Transcription cofactor vestigial-like protein 4 (VGLL4) in Homo sapiens

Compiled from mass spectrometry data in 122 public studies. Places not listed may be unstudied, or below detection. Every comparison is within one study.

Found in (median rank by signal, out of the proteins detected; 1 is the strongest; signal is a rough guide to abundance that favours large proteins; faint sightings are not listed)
• VL-17A cells — rank 830 of 6100 (1 study)
• prostate tumor orthograft (Homo sapiens with Mus musculus) — rank 840 of 3100 (1 study)
• blastocyst — rank 1900 of 5800 (1 study)
• urothelial cells — rank 2500 of 7500 (1 study)
• urothelial cells (Homo sapiens with BK polyomavirus) — rank 2600 of 7500 (1 study)
• head and neck squamous cell carcinoma tumor — rank 2900 of 9200 (1 study)
• iPSC-derived retinal pigment epithelium — rank 2700 of 7600 (1 study)
• Mast97 cells — rank 3100 of 8700 (1 study)
• LS180 cells — rank 3700 of 11000 (1 study)
• LNCaP AI cells — rank 2900 of 6700 (1 study)
• Ramos cells — rank 3000 of 6800 (1 study)
• Merkel cell carcinoma xenograft tumor (Homo sapiens with Mus musculus) — rank 3900 of 11000 (1 study)
• MAST109 cells — rank 3600 of 8700 (1 study)
• kidney organoids — rank 2300 of 3400 (1 study)
• MFM223 and MDA-MB-231 cells — rank 3300 of 6900 (1 study)
• hESC-derived organoids — rank 3400 of 7200 (1 study)
• PANC-1 cells — rank 3700 of 7800 (1 study)
• BeWo b30 cells — rank 2700 of 4000 (1 study)
• KCNR cells — rank 4000 of 8700 (1 study)
• lentoid bodies — rank 4000 of 8700 (1 study)
• MD55A3 cells — rank 3800 of 7700 (1 study)
• LS1034 cells — rank 3900 of 7900 (1 study)
• SEM cells — rank 4000 of 8100 (1 study)
• SK-N-BE(2) cells — rank 4000 of 7600 (1 study)
• MCF7 cells — rank 4200 of 8300 (1 study)
• SCaBER cells — rank 3400 of 5400 (1 study)
• Flp-In 293 cells — rank 4100 of 7700 (1 study)
• SW620 cells — rank 4000 of 7200 (1 study)
• skin tumor — rank 3800 of 6500 (1 study)
• SH-SY5Y cells — rank 4600 of 9000 (6 studies, 4000 to 6400)
• low-grade serous ovarian carcinoma cell lines — rank 3600 of 5500 (1 study)
• renal proximal tubular epithelial cells — rank 4300 of 7500 (1 study)
• 22Rv1 cells — rank 4300 of 7300 (1 study)
• KBM-7 cells — rank 4500 of 7500 (1 study)
• renal proximal tubular epithelial cells (Homo sapiens with BK polyomavirus) — rank 4500 of 7500 (1 study)
• U2OS cells — rank 4500 of 7400 (1 study)
• induced pluripotent stem cells — rank 4700 of 8000 (4 studies, 4200 to 6500)
• colon organoids — rank 4600 of 7500 (1 study)
• EBC-1 cells — rank 4500 of 7100 (1 study)
• HEK293T cells — rank 4800 of 7600 (5 studies, 3000 to 6100)
• prostate cancer cells — rank 5400 of 9600 (1 study)
• HFFF-TERT fibroblasts (Homo sapiens with Human betaherpesvirus 5) — rank 4900 of 7800 (1 study)
• BT-474 cells — rank 4900 of 7700 (2 studies, 3700 to 6100)
• HepG2 cells — rank 4900 of 7700 (2 studies, 4500 to 5300)
• OCI-Ly1 cells — rank 5000 of 7900 (1 study)
• EA.hy926 cells — rank 5000 of 7900 (2 studies, 4000 to 5900)
• JJN-3 cells — rank 5200 of 8400 (1 study)
• HEK293 cells — rank 5000 of 7700 (9 studies, middle half 4100 to 5500)
• Huh7 cells — rank 4800 of 7200 (1 study)
• HFFF2 cells (Homo sapiens with Human betaherpesvirus 5) — rank 4700 of 6800 (1 study)
• VCaP cells — rank 4800 of 7100 (1 study)
• embryonic stem cells — rank 5500 of 9200 (2 studies, 5100 to 6000)
• SK-MEL-28 cells — rank 6000 of 11000 (1 study)
• HFFF-TERT fibroblasts (Homo sapiens with human cytomegalovirus) — rank 5000 of 7300 (1 study)
• MEL202 R625G-DEG cells — rank 5200 of 7900 (1 study)
• Jurkat cells — rank 5200 of 7600 (2 studies, 4800 to 5600)
• embryoid bodies — rank 5600 of 8900 (1 study)
• ovarian tumor — rank 5400 of 8100 (2 studies, 4700 to 6000)
• HEK293 Flp-In cells — rank 5500 of 8400 (1 study)
• OPM-2 cells — rank 5400 of 8100 (1 study)
• MDA-MB-468 cells — rank 6300 of 11000 (1 study)
• A549 cells — rank 5500 of 8200 (1 study)
• SW480 cells — rank 5600 of 8500 (1 study)
• mammary xenograft tumor (Homo sapiens with Mus musculus) — rank 5600 of 8100 (1 study)
• D283 Med cells — rank 6300 of 9600 (1 study)
• iPSC-derived cardiomyocytes — rank 7000 of 11000 (1 study)
• colorectal tumor — rank 6700 of 10000 (1 study)

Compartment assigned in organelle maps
• cytosol (UniProt gives nucleus) — HEK293 cells, SGBS adipocytes, SGBS preadipocytes
• nucleus — NCI-H1975 cells, NCI-H2009 cells

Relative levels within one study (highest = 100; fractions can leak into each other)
• haematopoietic and lymphoid cancer cell lines 100, stomach cancer cell lines 66, prostate cancer cell lines 66, large intestine cancer cell lines 57, down to autonomic ganglia cancer cell lines 22
• HCC1187 cells 100, LCC2 cells 77, HCC70 cells 76, MCF7 cells 75, down to BT-549 cells 53
• Kasumi-9 cells 100, REH cells 89, 697 cells 88, Kasumi-10 cells 87, down to CCRF-SB cells 30

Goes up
• EBV infection (2 days) vs uninfected, in primary B cells isolated from human peripheral blood and cultured: 2.4× (n=3)
• EBV infection (4 days) vs uninfected, in primary B cells isolated from human peripheral blood and cultured: 3.5× (n=3)
• EBV infection (7 days) vs uninfected, in primary B cells isolated from human peripheral blood and cultured: 3.6× (n=3)
• EBV infection (14 days) vs uninfected, in primary B cells isolated from human peripheral blood and cultured: 3.7× (n=3)
• EBV infection (28 days) vs uninfected, in primary B cells isolated from human peripheral blood and cultured: 2.9× (n=3)
• embryoid bodies vs iPSCs, in embryoid bodies differentiated from human hi12 iPSCs vs human hi12 induced pluripotent stem cells: 1.6× (n=3)
• non-peripartum cardiomyopathy vs healthy donors, in left ventricular myocardium of adult women: 1.3× (n=4)
• chronic heat stress 39 °C for 1 day vs 37 °C, wild type, in human HEK293T cells: 2.2× (n=3)
• chronic heat stress 39 °C for 1 day vs 37 °C, Hsp90α knockout, in human HEK293T cells: 2.2× (n=3)
• chronic heat stress 39 °C for 4 days vs 37 °C, Hsp90α knockout, in human HEK293T cells: 2× (n=3)
• MG132 (from 2 h after infection) vs no MG132, in vaccinia virus infection at 12 h, in human HFFF-TERT fibroblasts: 2× (n=3)
• PHD2 and GSTP1 double knockout vs control, in human HT29 colorectal cancer cells: 1.9× (n=3)
• 8 uM Bortezomib (4 h) vs untreated, proliferative cells, in human IMR90 lung fibroblasts: 2.1× (n=4)
• 8 uM Bortezomib (4 h) vs untreated, senescent cells, in human IMR90 lung fibroblasts: 2.2× (n=4)
• erdafitinib-resistant vs parental, in human JMSU1 bladder cancer cells: 1.7× (n=3)
• STARD7 shRNA knockdown vs control shRNA, in human MCF7 breast cancer cells: 1.8× (n=3)
• ALKAL2 with lorlatinib vs ALKAL2 alone, 24 h, in human NB1 neuroblastoma cells: 1.4× (n=2)
• day 120 vs day 40 in hSYN1::dTomato+ neurons, in hSYN1::dTomato-positive cells FACS-sorted from telencephalic organoids grown from human H9 dual reporter stem cells: 1.6× (n=3)
• wheldone (1 µM, 24 h) vs DMSO, in human OV231 ovarian cancer cells: 2.8× (n=3)
• RMC-7977 (168 h) vs DMSO, in human PANC-1 pancreatic cancer cells: 1.6× (n=3)
• 500 nM brequinar (7 days) vs DMSO, in human PaTu-8902 pancreatic cancer cells: 1.5× (n=3)
• 5 uM brequinar (7 days) vs DMSO, in human PaTu-8902 pancreatic cancer cells: 2.4× (n=3)
• CDS2 knockout vs control sgRNA, in human SK-MEL-2 melanoma cells: 4× (n=4)
• 2% DMSO vs N2B27 medium without DMSO, in human naive pluripotent stem cells differentiated in 2D culture toward trophectoderm: 1.7×
• laminar shear stress vs static, in human umbilical vein endothelial cells (HUVEC) cultured under flow or static conditions: 1.9× (n=4)
• laminar vs oscillatory shear stress, in human umbilical vein endothelial cells (HUVEC) cultured under flow or static conditions: 2.5× (n=4)

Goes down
• A. baumannii outer membrane vesicles (100 μg/ml, 3 h) vs PBS, in human A549 lung epithelial cells: 1.9× (n=5)
• ancestral SARS-CoV-2 (7 days) vs UV-inactivated ancestral virus, in human Calu-3 lung adenocarcinoma cells: 1.4× (n=3)
• ancestral SARS-CoV-2 (7 days) vs not infected, in human Calu-3 lung adenocarcinoma cells: 1.4× (n=3)
• alpha variant SARS-CoV-2 (7 days) vs not infected, in human Calu-3 lung adenocarcinoma cells: 1.6× (n=3)
• differentiated cells vs stem cells, in differentiated epithelial cells of human colon organoids grown in vitro vs stem cells of human colon organoids grown in vitro: 1.5× (n=3)
• late basophilic stage vs proerythroblast/early basophilic stage, in FACS-sorted erythroid cells from in vitro differentiation of human CD34+ hematopoietic stem and progenitor cells: 1.7× (n=4)
• replicative senescent vs proliferative, both ATP-supplemented, in NP-40-soluble fraction of human IMR90 lung fibroblasts: 1.7× (n=4)
• replicative senescence vs proliferative cells, in human IMR90 lung fibroblasts: quantified only in Proliferative (n=4)
• induced hepatocytes vs iPSCs, both control, in induced hepatocytes differentiated from human iPSCs in culture vs human induced pluripotent stem cells: 1.7× (n=5)
• day 7 of neuronal induction vs undifferentiated iPSCs, in human iPSC-derived cells carrying doxycycline-inducible NGN2, cultured feeder-free: quantified only in iPSC (n=3)
• day 14 of neuronal induction vs undifferentiated iPSCs, in human iPSC-derived cells carrying doxycycline-inducible NGN2, cultured feeder-free: quantified only in iPSC (n=3)
• day 7 of differentiation vs day 0 iPSCs, in human Ff-I01 iPSCs differentiated into hepatocyte-like cells in 2D culture: 1.7× (n=3)
• day 11 of differentiation vs day 0 iPSCs, in human Ff-I01 iPSCs differentiated into hepatocyte-like cells in 2D culture: 1.7× (n=3)
• day 13 of differentiation vs day 0 iPSCs, in human Ff-I01 iPSCs differentiated into hepatocyte-like cells in 2D culture: 1.8× (n=3)
• day 21 of differentiation vs day 0 iPSCs, in human Ff-I01 iPSCs differentiated into hepatocyte-like cells in 2D culture: 2× (n=3)
• compound T (48 h) vs DMSO, in human LNCaP cells: 1.8× (n=3)
• E14 (1 µM, 18 h) vs DMSO, in human MM.1S multiple myeloma cells: 1.8× (n=4)
• PRLX-93936 (500 nM, 10 h) vs DMSO, in human PANC-1 pancreatic cancer cells: 1.5× (n=3)
• acidic pH 6.4 vs pH 7.4, both in hypoxia, in human SW1222 colorectal cancer cells: 2× (n=3)
• 1 nM R1881 for 28 h vs DMSO, in human VCaP prostate cancer cells after 2 days in hormone-deprived medium: 1.6× (n=3)

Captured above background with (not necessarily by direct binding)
• Af1521 beads vs empty beads, with wild-type PARP14 expressed, in Af1521 macrodomain pull-downs from human HEK293T cells expressing YFP-PARP14 vs empty control-bead pull-downs from human HEK293T cells expressing YFP-PARP14: quantified only in WT Af1521 (n=5, technical repeats)
• IRF9-TurboID vs TurboID-GFP, both with IFN-α2 for 20 min, in streptavidin pull-downs of biotinylated proteins from human MRC-5/hTERT lung fibroblasts expressing TurboID fusions: quantified only in IRF9 20 min (n=3)
• C/EBPα p42-BirA vs BirA alone, in neutravidin pull-downs of biotinylated proteins from human NB4 cells expressing BirA ligase: 4.7× (n=8)
• C/EBPα p30-BirA vs BirA alone, in neutravidin pull-downs of biotinylated proteins from human NB4 cells expressing BirA ligase: 2.9× (n=4)
• MCL1 pull-down vs control IgG, in control siRNA cells, in immunoprecipitates from human U2OS cells: quantified only in MCL1 IP, control siRNA (n=3)
• MCL1 pull-down vs control IgG, in HUWE1 siRNA cells, in immunoprecipitates from human U2OS cells: quantified only in MCL1 IP, HUWE1 knockdown (n=3)

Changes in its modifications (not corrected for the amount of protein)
• S101 phosphorylation (Q14135): MRTX1257 (24 h) vs DMSO, in human NCI-H358 lung cancer cells: 1.4× higher (n=4)
• S101 phosphorylation (Q14135): MRTX1257 (24 h) vs DMSO, in human SW837 colorectal cancer cells: 1.5× higher (n=4)
• S101 phosphorylation (Q14135): MRTX1257 (72 h) vs DMSO, in human SW837 colorectal cancer cells: 1.4× higher (n=4)
• S103 phosphorylation (Q14135): activation for 18 h vs unstimulated, in human Jurkat T cells: 1.9× higher (n=3)
• S103 phosphorylation (Q14135): MRTX1257 (24 h) vs DMSO, in human SW837 colorectal cancer cells: 1.3× higher (n=4)
• S103 phosphorylation (Q14135): MRTX1257 (72 h) vs DMSO, in human SW837 colorectal cancer cells: 1.4× higher (n=4)
• S149 phosphorylation (Q14135): hypoxia and glucose deprivation vs normoxia and glucose-replete, in human 5637 bladder cancer cells: 2× lower (n=3)
• S149 phosphorylation (Q14135): MRTX1257 (72 h) vs DMSO, in human NCI-H358 lung cancer cells: 1.3× higher (n=4)
• S149 phosphorylation (Q14135): Salmonella infection (30 min) vs uninfected, in human HCT116 cells: 2.3× higher (n=3)
• S149 phosphorylation (Q14135): FGF4 (1 h) vs untreated, in human MCF-7 breast cancer cells: 2.3× higher (n=3)
• S149 phosphorylation (Q14135): cisplatin for 24 h vs untreated, V5-CT45 cells, in human OVCAR5 ovarian cancer cells: quantified only in CT45 untreated (n=4)
• S149 phosphorylation (Q14135): DYRK1B-SFB overexpression (doxycycline, 36 h) vs DYRK1B control line, in human RPE1 epithelial cells: 2.1× higher (n=2)
• S149 phosphorylation (Q14135): 4 days vs 0 min of differentiation, in human pluripotent stem cells differentiating into cerebral organoids: 1.3× higher (n=4)
• S149 phosphorylation (Q14135): 8 days vs 0 min of differentiation, in human pluripotent stem cells differentiating into cerebral organoids: 1.6× higher (n=4)
• S149 phosphorylation (Q14135): LB-100 (4 µM, 12 h) vs untreated, in human SW-480 colorectal adenocarcinoma cells: 1.7× higher (n=4)
• S200 phosphorylation (Q14135): 10% serum (10 min) vs untreated, in human cardiac myocytes (HCM) in culture: 110× lower (n=4)
• S261 phosphorylation (Q14135): 30 min anti-IgM stimulation vs unstimulated, both with DMSO solvent, in human BL-2 Burkitt lymphoma cells: 1.4× lower (n=2)
• S261 phosphorylation (Q14135): MRTX1257 (72 h) vs DMSO, in human NCI-H358 lung cancer cells: 1.6× higher (n=4)
• S261 phosphorylation (Q14135): DYRK1B-SFB overexpression (doxycycline, 36 h) vs DYRK1B control line, in human RPE1 epithelial cells: 1.5× higher (n=2)
• S261 phosphorylation (Q14135): DYRK1A(WT)-SFB overexpression vs parental, in human RPE-1 retinal pigment epithelial cells: 1.8× lower (n=4)
• S261 phosphorylation (Q14135): kinase-dead DYRK1A(K188R)-SFB vs wild-type DYRK1A-SFB overexpression, in human RPE-1 retinal pigment epithelial cells: 1.3× higher (n=4)
• S261 phosphorylation (Q14135): 8 days vs 0 min of differentiation, in human pluripotent stem cells differentiating into cerebral organoids: 1.8× higher (n=4)
• S262 phosphorylation (Q14135): vvDD-IL2 vaccinia virus infection vs mock, in human PANC-1 pancreatic carcinoma cells: 1.4× lower (n=4)
• S262 phosphorylation (Q14135): 1 day vs 0 min of differentiation, in human pluripotent stem cells differentiating into cerebral organoids: 1.5× higher (n=4)
• S262 phosphorylation (Q14135): 4 days vs 0 min of differentiation, in human pluripotent stem cells differentiating into cerebral organoids: 1.9× higher (n=4)
• S262 phosphorylation (Q14135): 8 days vs 0 min of differentiation, in human pluripotent stem cells differentiating into cerebral organoids: 2.4× higher (n=4)
• S267 phosphorylation (Q14135): 30 min anti-IgM stimulation vs unstimulated, both with DMSO solvent, in human BL-2 Burkitt lymphoma cells: 1.4× lower (n=2)
• S274 phosphorylation (Q14135): hypoxia and glucose deprivation vs normoxia and glucose-replete, in human 5637 bladder cancer cells: 1.6× lower (n=3)
• S274 phosphorylation (Q14135): differentiated adipocytes (solvent) vs preadipocytes, in differentiated human SGBS adipocytes at day 12 vs human SGBS preadipocytes: quantified only in solvent (n=4)
• S285 phosphorylation (Q14135): hypoxia and glucose deprivation vs normoxia and glucose-replete, in human 5637 bladder cancer cells: 2.2× lower (n=3)
• S52 phosphorylation (Q14135): hypoxia and glucose deprivation vs normoxia and glucose-replete, in human 5637 bladder cancer cells: 1.7× lower (n=3)
• S52 phosphorylation (Q14135): MRTX1257 (72 h) vs DMSO, in human NCI-H358 lung cancer cells: 1.4× higher (n=4)
• S52 phosphorylation (Q14135): MRTX1257 (24 h) vs DMSO, in human MIA PaCa-2 pancreatic cancer cells: 1.8× lower (n=4)
• S52 phosphorylation (Q14135): DYRK1B-SFB overexpression (doxycycline, 36 h) vs DYRK1B control line, in human RPE1 epithelial cells: 1.3× lower (n=2)
• S52 phosphorylation (Q14135): DYRK1A(WT)-SFB overexpression vs parental, in human RPE-1 retinal pigment epithelial cells: 2.2× lower (n=4)
• S52 phosphorylation (Q14135): kinase-dead DYRK1A(K188R)-SFB vs wild-type DYRK1A-SFB overexpression, in human RPE-1 retinal pigment epithelial cells: 1.8× higher (n=4)
• S52 phosphorylation (Q14135): 4 days vs 0 min of differentiation, in human pluripotent stem cells differentiating into cerebral organoids: 1.6× higher (n=4)
• S52 phosphorylation (Q14135): 8 days vs 0 min of differentiation, in human pluripotent stem cells differentiating into cerebral organoids: 1.9× higher (n=4)
• S54 phosphorylation (Q14135): DYRK1A(WT)-SFB overexpression vs parental, in human RPE-1 retinal pigment epithelial cells: 2.2× lower (n=4)
• S54 phosphorylation (Q14135): kinase-dead DYRK1A(K188R)-SFB vs wild-type DYRK1A-SFB overexpression, in human RPE-1 retinal pigment epithelial cells: 1.8× higher (n=4)
• S59 phosphorylation (Q14135): z-VAD-FMK added to carfilzomib vs carfilzomib alone, in human MM.1S multiple myeloma cells: 2.8× higher (n=3)
• Y121 phosphorylation (Q14135): 10% serum (10 min) vs untreated, in human BT-474 cells: 2.9× lower (n=4)